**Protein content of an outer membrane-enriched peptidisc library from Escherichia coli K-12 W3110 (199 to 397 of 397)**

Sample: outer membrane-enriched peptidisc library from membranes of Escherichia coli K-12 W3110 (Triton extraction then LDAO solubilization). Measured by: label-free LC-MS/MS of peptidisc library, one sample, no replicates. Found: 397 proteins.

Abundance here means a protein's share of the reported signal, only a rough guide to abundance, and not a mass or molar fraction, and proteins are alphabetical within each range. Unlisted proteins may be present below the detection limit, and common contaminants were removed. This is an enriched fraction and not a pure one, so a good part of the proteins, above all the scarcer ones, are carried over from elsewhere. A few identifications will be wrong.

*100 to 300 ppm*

| gene name | accession | name | annotated in |
| --- | --- | --- | --- |
| aceA | P0A9G6 | Isocitrate lyase |  |
| ackA | P0A6A3 | Acetate kinase | cytoplasm |
| asmA | P28249 | Protein AsmA | cell inner membrane |
| aspA | P0AC38 | Aspartate ammonia-lyase |  |
| cdd | P0ABF6 | Cytidine deaminase |  |
| cirA | P17315 | Colicin I receptor | cell outer membrane |
| corA | P0ABI4 | Magnesium transport protein CorA | cell inner membrane |
| crl | P24251 | Sigma factor-binding protein Crl | cytoplasm |
| cydC | P23886 | Glutathione/L-cysteine transport system ATP-binding/permease protein CydC | cell inner membrane |
| dedD | P09549 | Cell division protein DedD | cell inner membrane |
| djlA | P31680 | Co-chaperone protein DjlA | cell inner membrane |
| dmsB | P18776 | Anaerobic dimethyl sulfoxide reductase chain B |  |
| dusA | P32695 | tRNA-dihydrouridine(20/20a) synthase |  |
| fabB | P0A953 | 3-oxoacyl-[acyl-carrier-protein] synthase 1 | cytoplasm |
| fabI | P0AEK4 | Enoyl-[acyl-carrier-protein] reductase [NADH] FabI |  |
| fbp | P0A993 | Fructose-1,6-bisphosphatase class 1 | cytoplasm |
| fepA | P05825 | Ferrienterobactin receptor | cell outer membrane |
| fetB | P77307 | Probable iron export permease protein FetB | cell inner membrane |
| galF | P0AAB6 | UTP--glucose-1-phosphate uridylyltransferase |  |
| gcd | P15877 | Quinoprotein glucose dehydrogenase | cell inner membrane |
| ghxP | P0AF52 | Guanine/hypoxanthine permease GhxP | cell inner membrane |
| glf | P37747 | UDP-galactopyranose mutase |  |
| grxD | P0AC69 | Glutaredoxin 4 | cytoplasm |
| gstA | P0A9D2 | Glutathione S-transferase GstA | cytoplasm |
| gyrB | P0AES6 | DNA gyrase subunit B | cytoplasm |
| hemL | P23893 | Glutamate-1-semialdehyde 2,1-aminomutase | cytoplasm |
| hslU | P0A6H5 | ATP-dependent protease ATPase subunit HslU | cytoplasm |
| infB | P0A705 | Translation initiation factor IF-2 | cytoplasm |
| kdsA | P0A715 | 2-dehydro-3-deoxyphosphooctonate aldolase | cytoplasm |
| kgtP | P0AEX3 | Alpha-ketoglutarate permease | cell inner membrane |
| lpdA | P0A9P0 | Dihydrolipoyl dehydrogenase | cytoplasm and cell inner membrane |
| lpxM | P24205 | Lipid A biosynthesis myristoyltransferase | cell inner membrane |
| luxS | P45578 | S-ribosylhomocysteine lyase |  |
| malT | P06993 | HTH-type transcriptional regulator MalT |  |
| mdoH | P62517 | Glucans biosynthesis glucosyltransferase H | cell inner membrane |
| mgsA | P0A731 | Methylglyoxal synthase | cytoplasm |
| minE | P0A734 | Cell division topological specificity factor |  |
| mliC | P28224 | Membrane-bound lysozyme inhibitor of C-type lysozyme | cell outer membrane |
| mltG | P28306 | Endolytic murein transglycosylase | cell inner membrane |
| mrcA | P02918 | Penicillin-binding protein 1A | cell inner membrane |
| mtfA | P76346 | Mlc titration factor A | cytoplasm |
| nlpA | P04846 | Lipoprotein 28 | cell inner membrane |
| nlpI | P0AFB1 | Lipoprotein NlpI | cell membrane |
| nuoH | P0AFD4 | NADH-quinone oxidoreductase subunit H | cell inner membrane |
| ompF | P02931 | Outer membrane porin F | cell outer membrane |
| ompR | P0AA16 | DNA-binding dual transcriptional regulator OmpR | cytoplasm |
| oppB | P0AFH2 | Oligopeptide transport system permease protein OppB | cell inner membrane |
| oppF | P77737 | Oligopeptide transport ATP-binding protein OppF | cell inner membrane |
| pepD | P15288 | Cytosol non-specific dipeptidase |  |
| pitA | P0AFJ7 | Low-affinity inorganic phosphate transporter PitA | cell inner membrane |
| proS | P16659 | Proline--tRNA ligase | cytoplasm |
| pyrD | P0A7E1 | Dihydroorotate dehydrogenase (quinone) | cell membrane |
| rclB | P75687 | Uncharacterized protein RclB | periplasm |
| rfbA | P37744 | Glucose-1-phosphate thymidylyltransferase 1 |  |
| rhlB | P0A8J8 | ATP-dependent RNA helicase RhlB | cytoplasm |
| ribE | P61714 | 6,7-dimethyl-8-ribityllumazine synthase |  |
| rlpA | P10100 | Endolytic peptidoglycan transglycosylase RlpA | cell membrane |
| rplA | P0A7L0 | Large ribosomal subunit protein uL1 |  |
| rplN | P0ADY3 | Large ribosomal subunit protein uL14 |  |
| rplO | P02413 | Large ribosomal subunit protein uL15 |  |
| rpsC | P0A7V3 | Small ribosomal subunit protein uS3 |  |
| rpsI | P0A7X3 | Small ribosomal subunit protein uS9 |  |
| rpsL | P0A7S3 | Small ribosomal subunit protein uS12 |  |
| selD | P16456 | Selenide, water dikinase |  |
| sucD | P0AGE9 | Succinate--CoA ligase [ADP-forming] subunit alpha |  |
| tpx | P0A862 | Thiol peroxidase | periplasm and cytoplasm |
| trpS | P00954 | Tryptophan--tRNA ligase | cytoplasm |
| ucpA | P37440 | Oxidoreductase UcpA |  |
| uspF | P37903 | Universal stress protein F |  |
| uxuA | P24215 | Mannonate dehydratase |  |
| waaG | P25740 | Lipopolysaccharide glucosyltransferase WaaG | cell inner membrane |
| wbbI | P37749 | Beta-1,6-galactofuranosyltransferase WbbI | cytoplasm |
| ybaY | P77717 | Uncharacterized lipoprotein YbaY | cell membrane |
| ybbO | P0AFP4 | Uncharacterized oxidoreductase YbbO |  |
| ydfG | P39831 | NADP-dependent 3-hydroxy acid dehydrogenase YdfG |  |
| ydiY | P76206 | Uncharacterized protein YdiY |  |
| yeeZ | P0AD12 | Protein YeeZ |  |
| yfaZ | P76471 | Outer membrane protein YfaZ | cell outer membrane |
| yfeH | P39836 | Putative symporter YfeH |  |
| yffR | P76549 | Uncharacterized protein YffR |  |
| ygdI | P65292 | Uncharacterized lipoprotein YgdI | cell membrane |
| ygeY | P65807 | Uncharacterized protein YgeY |  |
| yghG | Q46835 | Lipoprotein YghG | cell outer membrane |
| yhhA | P0ADX7 | Uncharacterized protein YhhA |  |
| yiaD | P37665 | Probable lipoprotein YiaD | cell inner membrane and cell outer membrane |
| yiaF | P0ADK0 | Uncharacterized protein YiaF |  |
| yicH | P31433 | AsmA family protein YicH | cell inner membrane |
| yniA | P77739 | Probable ketoamine kinase YniA |  |
| yoaF | P64493 | Uncharacterized protein YoaF |  |
| ypfJ | P64429 | Uncharacterized protein YpfJ | membrane |
| ytjB | P0AGC7 | Probable inner membrane protein Smp | cell inner membrane |
| zntA | P37617 | Zinc/cadmium/lead-transporting P-type ATPase | cell inner membrane |

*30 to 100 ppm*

| symbol | accession | name | annotated in |
| --- | --- | --- | --- |
| acnA | P25516 | Aconitate hydratase A |  |
| aldA | P25553 | Lactaldehyde dehydrogenase |  |
| amn | P0AE12 | AMP nucleosidase |  |
| ampE | P0AE14 | Protein AmpE | cell inner membrane |
| arcA | P0A9Q1 | Aerobic respiration control protein ArcA | cytoplasm |
| bcp | P0AE52 | Peroxiredoxin Bcp |  |
| btuD | P06611 | Vitamin B12 import ATP-binding protein BtuD | cell inner membrane |
| ccp | P37197 | Cytochrome c peroxidase Ccp | cell inner membrane |
| clpX | P0A6H1 | ATP-dependent Clp protease ATP-binding subunit ClpX |  |
| copA | Q59385 | Copper-exporting P-type ATPase | cell inner membrane and cytoplasm |
| cydD | P29018 | Glutathione/L-cysteine transport system ATP-binding/permease protein CydD | cell inner membrane |
| cysZ | P0A6J3 | Sulfate transporter CysZ | cell inner membrane |
| dhaL | P76014 | PEP-dependent dihydroxyacetone kinase, ADP-binding subunit DhaL | cytoplasm |
| dolP | P64596 | Outer membrane lipoprotein DolP | cell outer membrane |
| dxs | P77488 | 1-deoxy-D-xylulose-5-phosphate synthase |  |
| fdhE | P13024 | Protein FdhE | cytoplasm |
| fimC | P31697 | Chaperone protein FimC | periplasm |
| ftsN | P29131 | Cell division protein FtsN | cell inner membrane |
| ftsY | P10121 | Signal recognition particle receptor FtsY | cell inner membrane and cytoplasm |
| ftsZ | P0A9A6 | Cell division protein FtsZ | cytoplasm |
| gapA | P0A9B2 | Glyceraldehyde-3-phosphate dehydrogenase A | cytoplasm |
| gcvH | P0A6T9 | Glycine cleavage system H protein |  |
| ghxQ | Q46817 | Guanine/hypoxanthine permease GhxQ | cell membrane |
| glnQ | P10346 | Glutamine transport ATP-binding protein GlnQ | cell inner membrane |
| glyS | P00961 | Glycine--tRNA ligase beta subunit | cytoplasm |
| gpmA | P62707 | 2,3-bisphosphoglycerate-dependent phosphoglycerate mutase |  |
| grcA | P68066 | Autonomous glycyl radical cofactor |  |
| guaA | P04079 | GMP synthase [glutamine-hydrolyzing] |  |
| hcxB | P30178 | Hydroxycarboxylate dehydrogenase B |  |
| hisS | P60906 | Histidine--tRNA ligase | cytoplasm |
| hslO | P0A6Y5 | 33 kDa chaperonin | cytoplasm |
| htpX | P23894 | Protease HtpX | cell inner membrane |
| hupB | P0ACF4 | DNA-binding protein HU-beta |  |
| ispG | P62620 | 4-hydroxy-3-methylbut-2-en-1-yl diphosphate synthase (flavodoxin) |  |
| lepA | P60785 | Elongation factor 4 | cell inner membrane |
| letB | P76272 | Lipophilic envelope-spanning tunnel protein B | cell inner membrane |
| lldD | P33232 | L-lactate dehydrogenase | cell inner membrane |
| lon | P0A9M0 | Lon protease | cytoplasm |
| lplA | P32099 | Lipoate-protein ligase A | cytoplasm |
| lptG | P0ADC6 | Lipopolysaccharide export system permease protein LptG | cell inner membrane |
| macA | P75830 | Macrolide export protein MacA | cell inner membrane |
| mdtE | P37636 | Multidrug resistance protein MdtE | cell inner membrane |
| metG | P00959 | Methionine--tRNA ligase | cytoplasm |
| mgtA | P0ABB8 | Magnesium-transporting ATPase, P-type 1 | cell inner membrane |
| minD | P0AEZ3 | Septum site-determining protein MinD | cell inner membrane |
| mlaF | P63386 | Intermembrane phospholipid transport system ATP-binding protein MlaF | cell inner membrane |
| mrdB | P0ABG7 | Peptidoglycan glycosyltransferase MrdB | cell inner membrane |
| mreC | P16926 | Cell shape-determining protein MreC | cell inner membrane |
| murA | P0A749 | UDP-N-acetylglucosamine 1-carboxyvinyltransferase | cytoplasm |
| napA | P33937 | Periplasmic nitrate reductase | periplasm |
| napH | P33934 | Ferredoxin-type protein NapH | cell inner membrane |
| oppD | P76027 | Oligopeptide transport ATP-binding protein OppD | cell inner membrane |
| osmB | P0ADA7 | Osmotically-inducible lipoprotein B | cell membrane |
| pgk | P0A799 | Phosphoglycerate kinase | cytoplasm |
| pgm | P36938 | Phosphoglucomutase | cytoplasm |
| ppc | P00864 | Phosphoenolpyruvate carboxylase |  |
| ppnN | P0ADR8 | Pyrimidine/purine nucleotide 5'-monophosphate nucleosidase |  |
| pqiB | P43671 | Intermembrane transport protein PqiB | cell inner membrane |
| preT | P76440 | NAD-dependent dihydropyrimidine dehydrogenase subunit PreT |  |
| prlC | P27298 | Oligopeptidase A |  |
| prs | P0A717 | Ribose-phosphate pyrophosphokinase | cytoplasm |
| pspA | P0AFM6 | Phage shock protein A | cytoplasm and cell inner membrane |
| pta | P0A9M8 | Phosphate acetyltransferase | cytoplasm |
| purB | P0AB89 | Adenylosuccinate lyase |  |
| rho | P0AG30 | Transcription termination factor Rho |  |
| rmuC | P0AG71 | DNA recombination protein RmuC |  |
| rplC | P60438 | Large ribosomal subunit protein uL3 |  |
| rplF | P0AG55 | Large ribosomal subunit protein uL6 |  |
| rplI | P0A7R1 | Large ribosomal subunit protein bL9 |  |
| rplQ | P0AG44 | Large ribosomal subunit protein bL17 |  |
| rpsD | P0A7V8 | Small ribosomal subunit protein uS4 |  |
| rpsG | P02359 | Small ribosomal subunit protein uS7 |  |
| rseP | P0AEH1 | Regulator of sigma-E protease RseP | cell inner membrane |
| sucC | P0A836 | Succinate--CoA ligase [ADP-forming] subunit beta |  |
| talB | P0A870 | Transaldolase B | cytoplasm |
| tcyP | P77529 | L-cystine transporter TcyP | cell inner membrane |
| tig | P0A850 | Trigger factor | cytoplasm |
| tyrB | P04693 | Aromatic-amino-acid aminotransferase | cytoplasm |
| udp | P12758 | Uridine phosphorylase | cytoplasm |
| ycdY | P75915 | Chaperone protein YcdY |  |
| ychF | P0ABU2 | Ribosome-binding ATPase YchF |  |
| yciA | P0A8Z0 | Acyl-CoA thioester hydrolase YciA |  |
| yciO | P0AFR4 | Uncharacterized protein YciO |  |
| yeaY | P0AA91 | Uncharacterized lipoprotein YeaY | cell membrane |
| ygaP | P55734 | Thiosulfate sulfurtransferase YgaP | cell inner membrane |
| yhgE | P45804 | Uncharacterized protein YhgE | cell membrane |
| yigL | P27848 | Pyridoxal phosphate phosphatase YigL |  |
| yjiA | P24203 | Zinc chaperone YjiA |  |
| ykgE | P77252 | Uncharacterized protein YkgE |  |
| ykgF | P77536 | Uncharacterized electron transport protein YkgF |  |
| ylaC | P0AAS0 | Inner membrane protein YlaC | cell inner membrane |
| ynaI | P0AEB5 | Low conductance mechanosensitive channel YnaI | cell inner membrane |
| ynfG | P0AAJ1 | Probable anaerobic dimethyl sulfoxide reductase chain YnfG |  |
| yobH | Q2MB16 | Uncharacterized protein YobH |  |

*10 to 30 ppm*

| symbol | accession | name | annotated in |
| --- | --- | --- | --- |
| atpA | P0ABB0 | ATP synthase subunit alpha | cell inner membrane |
| hldE | P76658 | Bifunctional protein HldE |  |
| kdpB | P03960 | Potassium-transporting ATPase ATP-binding subunit | cell inner membrane |
| mglA | P0AAG8 | Galactose/methyl galactoside import ATP-binding protein MglA | cell inner membrane |
| nagK | P75959 | N-acetyl-D-glucosamine kinase |  |
| nhaB | P0AFA7 | Na(+)/H(+) antiporter NhaB | cell inner membrane |
| nuoL | P33607 | NADH-quinone oxidoreductase subunit L | cell inner membrane |
| ppnP | P0C037 | Pyrimidine/purine nucleoside phosphorylase |  |
| trmJ | P0AE01 | tRNA (cytidine/uridine-2'-O-)-methyltransferase TrmJ | cytoplasm |
| ycaL | P43674 | Metalloprotease YcaL | cell inner membrane |
| yfiB | P07021 | Putative lipoprotein YfiB | cell membrane |
| yhdP | P46474 | Intermembrane phospholipid transporter YhdP | cell inner membrane |
| zapA | P0ADS2 | Cell division protein ZapA | cytoplasm |